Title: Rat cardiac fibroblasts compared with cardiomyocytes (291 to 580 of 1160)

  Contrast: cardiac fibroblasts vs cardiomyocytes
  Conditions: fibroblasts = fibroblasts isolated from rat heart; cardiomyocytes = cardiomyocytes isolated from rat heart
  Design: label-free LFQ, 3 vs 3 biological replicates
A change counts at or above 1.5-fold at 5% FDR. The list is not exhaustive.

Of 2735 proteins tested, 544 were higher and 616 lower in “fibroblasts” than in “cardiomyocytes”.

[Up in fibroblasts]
  Arhgef40 — 2.9-fold
  Mmp2 — 2.9-fold
  Ube2q2l — 2.9-fold
  Uchl1 — 2.8-fold
  Anxa3 — 2.8-fold
  Plod2 — 2.8-fold
  Ppp1r14a — 2.8-fold
  Poglut3 — 2.8-fold
  Nherf2 — 2.8-fold
  Cnn2 — 2.8-fold
  Fmr1 — 2.8-fold
  Sntb2 — 2.8-fold
  Uap1l1 — 2.7-fold
  Mxra8 — 2.7-fold
  Plat — 2.7-fold
  Dag1 — 2.7-fold
  Crtap — 2.7-fold
  Plod1 — 2.7-fold
  Uba5 — 2.7-fold
  Cp — 2.7-fold
  Slc3a2 — 2.7-fold
  Slc39a7 — 2.7-fold
  Prps2 — 2.7-fold
  Gba — 2.7-fold
  Unc5b — 2.7-fold
  Igfbp7 — 2.6-fold
  Slc2a3 — 2.6-fold
  Npr3 — 2.6-fold
  Cd99 — 2.6-fold
  Bag2 — 2.6-fold
  Tacc1 — 2.6-fold
  Lima1 — 2.6-fold
  Lamp1 — 2.6-fold
  P4ha1 — 2.6-fold
  Rbm3 — 2.6-fold
  P3h1 — 2.6-fold
  Slc66a3 — 2.6-fold
  Cttn — 2.6-fold
  Ephb4 — 2.6-fold
  Homer3 — 2.5-fold
  Fkbp9 — 2.5-fold
  Lrp1 — 2.5-fold
  Aldh1l2 — 2.5-fold
  Mospd2 — 2.5-fold
  Ptgfrn — 2.5-fold
  Golim4 — 2.5-fold
  Unc45a — 2.5-fold
  Dclk1 — 2.5-fold
  Optn — 2.5-fold
  Lss — 2.5-fold
  Dhx29 — 2.5-fold
  C19h1orf198 — 2.5-fold
  Capns1 — 2.5-fold
  Pxdn — 2.4-fold
  Lamb1 — 2.4-fold
  Nherf1 — 2.4-fold
  Pgm2 — 2.4-fold
  Glipr2 — 2.4-fold
  Mgmt — 2.4-fold
  Hnrnpa3 — 2.4-fold
  Sptan1 — 2.4-fold
  Coro1b — 2.4-fold
  Scamp1 — 2.4-fold
  Gnas — 2.4-fold
  Mtrf1 — 2.4-fold
  Ssr1 — 2.4-fold
  Rcn1 — 2.4-fold
  Septin7 — 2.4-fold
  Pttg1ip — 2.3-fold
  Dnajb4 — 2.3-fold
  Dmd — 2.3-fold
  Tubb2b — 2.3-fold
  Pnpla6 — 2.3-fold
  Snrpa — 2.3-fold
  Itm2b — 2.3-fold
  Dcbld2 — 2.3-fold
  Stx18 — 2.3-fold
  Filip1l — 2.3-fold
  Pcolce — 2.3-fold
  Nagk — 2.3-fold
  Sdf4 — 2.3-fold
  Me1 — 2.3-fold
  Iqgap1 — 2.3-fold
  Emilin1 — 2.3-fold
  Tradd — 2.3-fold
  Setd7 — 2.3-fold
  Exoc6b — 2.3-fold
  Emd — 2.3-fold
  Gale — 2.3-fold
  Nmt2 — 2.3-fold
  Myo1c — 2.2-fold
  Mrc2 — 2.2-fold
  Flna — 2.2-fold
  Papss2 — 2.2-fold
  Sptbn1 — 2.2-fold
  B2m — 2.2-fold
  App — 2.2-fold
  Llgl1 — 2.2-fold
  Myo1d — 2.2-fold
  Gtf2e2 — 2.2-fold
  Apob — 2.2-fold
  Hsd17b11 — 2.2-fold
  Hdgfl2 — 2.2-fold
  Tpm4 — 2.2-fold
  Trim3 — 2.2-fold
  Ccdc6 — 2.2-fold
  Txndc5 — 2.2-fold
  Heatr5a — 2.2-fold
  Snx4 — 2.2-fold
  Gnb2 — 2.2-fold
  Snx18 — 2.2-fold
  Gnaq — 2.2-fold
  Ppfibp1 — 2.2-fold
  Farp1 — 2.2-fold
  Fam114a1 — 2.2-fold
  Tmod3 — 2.2-fold
  Itgb1 — 2.2-fold
  Arhgap5 — 2.2-fold
  Kif1a — 2.2-fold
  Tmed10 — 2.2-fold
  Lrrfip1 — 2.2-fold
  Capg — 2.2-fold
  Map6 — 2.1-fold
  P4ha3 — 2.1-fold
  Ppil3 — 2.1-fold
  P4ha2 — 2.1-fold
  Relch — 2.1-fold
  Acadsb — 2.1-fold
  Fkbp7 — 2.1-fold
  Plcd1 — 2.1-fold
  Dnajc11 — 2.1-fold
  Gaa — 2.1-fold
  Vldlr — 2.1-fold
  Arhgef1 — 2.1-fold
  Ncam1 — 2.1-fold
  Col5a2 — 2.1-fold
  Actr1b — 2.1-fold
  Gpx7 — 2.1-fold
  Slc7a5 — 2.1-fold
  Cast — 2.1-fold
  Erp44 — 2.1-fold
  Arhgef2 — 2.1-fold
  Tsnax — 2.1-fold
  Ddrgk1 — 2.1-fold
  Septin8 — 2.1-fold

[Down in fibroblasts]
  Mybbp1a — 4.3-fold
  Acadl — 4.3-fold
  Pcca — 4.3-fold
  Sucla2 — 4.3-fold
  Decr1 — 4.3-fold
  Cyc1 — 4.2-fold
  Mapre2 — 4.2-fold
  Acadm — 4.2-fold
  Sdhb — 4.2-fold
  Cox6b1 — 4.2-fold
  Grtp1 — 4.1-fold
  Acadvl — 4.1-fold
  Coq9 — 4.1-fold
  Afg3l2 — 4.1-fold
  Agl — 4.1-fold
  Ndufa4 — 4-fold
  Uqcrh — 4-fold
  Ndufb1 — 4-fold
  Atp5mg — 3.9-fold
  Prkcd — 3.9-fold
  Got1 — 3.9-fold
  Ogdh — 3.9-fold
  Atp1b1 — 3.9-fold
  Gyg1 — 3.9-fold
  Idh3B — 3.9-fold
  Cpt2 — 3.9-fold
  Lgals3 — 3.8-fold
  Uqcrfs1 — 3.8-fold
  Acat1 — 3.8-fold
  Ndufa5 — 3.8-fold
  Idh3g — 3.8-fold
  Ppif — 3.7-fold
  Snap91 — 3.7-fold
  Atp5f1b — 3.7-fold
  Snrnp200 — 3.7-fold
  Tuba4a — 3.7-fold
  Pgm1 — 3.7-fold
  Agk — 3.7-fold
  Sacs — 3.7-fold
  H4c2 — 3.6-fold
  Flnc — 3.6-fold
  Vwa5a — 3.6-fold
  Sorbs2 — 3.6-fold
  Uqcrc1 — 3.6-fold
  Atp5f1c — 3.6-fold
  Slc25a11 — 3.6-fold
  Gys1 — 3.5-fold
  Ndufs6 — 3.5-fold
  Pdp1 — 3.5-fold
  Ndufs1 — 3.5-fold
  Crat — 3.5-fold
  Slc12a7 — 3.5-fold
  Ak1 — 3.5-fold
  Mdh1 — 3.5-fold
  Ndufb10 — 3.5-fold
  Nup155 — 3.4-fold
  Pfkm — 3.4-fold
  Cox7a2 — 3.4-fold
  Obsl1 — 3.4-fold
  Gfm1 — 3.4-fold
  Fads1 — 3.4-fold
  Suclg1 — 3.4-fold
  Pdhb — 3.4-fold
  Atp5f1a — 3.3-fold
  Pter — 3.3-fold
  Mdh2 — 3.3-fold
  Etfb — 3.3-fold
  Pfkp — 3.3-fold
  Dcakd — 3.2-fold
  Ndufa13 — 3.2-fold
  Mccc1 — 3.2-fold
  Ndufa6 — 3.2-fold
  Fam162a — 3.2-fold
  Tmem65 — 3.2-fold
  Smarcc1 — 3.2-fold
  Slc25a4 — 3.2-fold
  Cluh — 3.2-fold
  Timm8b — 3.2-fold
  Got2 — 3.2-fold
  Alb — 3.2-fold
  Bag3 — 3.1-fold
  Chd4 — 3.1-fold
  Aldh6a1 — 3.1-fold
  Hadh — 3.1-fold
  Eci2 — 3.1-fold
  C3 — 3.1-fold
  Mrps27 — 3-fold
  Slc25a13 — 3-fold
  Ndufv1 — 3-fold
  Dlat — 3-fold
  Atp5f1d — 3-fold
  Ndufs2 — 3-fold
  Fh — 3-fold
  Bckdhb — 3-fold
  Prkab1 — 3-fold
  Echs1 — 3-fold
  Cuta — 3-fold
  Nt5c3b — 3-fold
  Ndufa9 — 3-fold
  Slc25a12 — 3-fold
  Pccb — 3-fold
  Ptgr1 — 2.9-fold
  Sod2 — 2.9-fold
  Sf3b3 — 2.9-fold
  Pdhx — 2.9-fold
  Htt — 2.9-fold
  Ndufs4 — 2.9-fold
  Tpi1 — 2.9-fold
  Sdhc — 2.9-fold
  Hmgb2 — 2.9-fold
  Acsf2 — 2.8-fold
  Mpc1 — 2.8-fold
  Uchl5 — 2.8-fold
  Cspg4 — 2.8-fold
  Matr3 — 2.8-fold
  Crip2 — 2.8-fold
  Hccs — 2.8-fold
  Trim28 — 2.8-fold
  Hadhb — 2.8-fold
  Mrps5 — 2.8-fold
  Rtn4 — 2.8-fold
  Rpl22l2 — 2.8-fold
  Idh3a — 2.7-fold
  Dld — 2.7-fold
  Slc25a5 — 2.7-fold
  Sdhaf2 — 2.7-fold
  Mrps16 — 2.7-fold
  Ndufc2 — 2.7-fold
  Cat — 2.7-fold
  Ank3 — 2.7-fold
  Ndufb7 — 2.7-fold
  Lgmn — 2.7-fold
  Hist1h2bl — 2.7-fold
  Ehd4 — 2.7-fold
  Rrm1 — 2.6-fold
  Dhodh — 2.6-fold
  Nfu1 — 2.6-fold
  Mpdu1 — 2.6-fold
  Cox4i1 — 2.6-fold
  Acot7 — 2.6-fold
  Ndufa8 — 2.6-fold
  Nup54 — 2.6-fold
  Ndufs3 — 2.6-fold
  Zfp207 — 2.6-fold
  LOC685596 — 2.6-fold